yjbQ, UPF0047 protein YjbQ in Escherichia coli

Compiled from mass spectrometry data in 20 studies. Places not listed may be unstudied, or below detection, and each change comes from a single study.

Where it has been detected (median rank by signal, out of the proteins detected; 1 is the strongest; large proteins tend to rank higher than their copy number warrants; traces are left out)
* cultured cells  no. 1200 of 2200 (14 studies, middle half 1100 to 1600)
* cultured cells (Escherichia coli with Escherichia phage hildybeyeler)  no. 1500 of 2400 (1 study)

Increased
* lon E240K suppressor vs rnpA49 parent, both at 30 C [Escherichia coli K-12 MG1655 cultures]: 1.9× (n=2)
* lon E240K suppressor vs rnpA49 parent, both at 40 C [Escherichia coli K-12 MG1655 cultures]: 1.7× (n=2)
* Resc4 expression vs natural metC expression [soluble fraction of E. coli delta metC cells grown in minimal medium to stationary phase]: 1.6× (n=3)

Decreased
* aerobic vs anaerobic growth, wild type [Escherichia coli K-12 MG1655 cells grown in MOPS glucose minimal medium]: 1.7× (n=3)
* 90 min outgrowth vs stationary phase (0 min) [Escherichia coli K-12 cells growing in LB]: 3× (n=2)
* relA spoT double mutant vs wild type [Escherichia coli MG1655 cultures grown to mid-log phase]: quantified only in wild type (n=3)
* hfq deletion vs wild type [Escherichia coli K-12 MG1655 cells grown in Gutnick minimal medium and nitrogen-starved for 24 h]: 1.3× (n=3)